Grik1 – Glutamate receptor ionotropic, kainate 1 in Mus musculus [Q60934]

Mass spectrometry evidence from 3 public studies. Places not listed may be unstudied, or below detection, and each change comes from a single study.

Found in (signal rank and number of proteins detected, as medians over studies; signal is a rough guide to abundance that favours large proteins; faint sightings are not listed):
• calvaria: no. 540 of 4600 (1 study)
• pelvis: no. 1700 of 6100 (1 study)
• femur: no. 1700 of 6200 (1 study)
• heart: no. 3800 of 6000 (1 study)
• retina: no. 4200 of 7300 (1 study)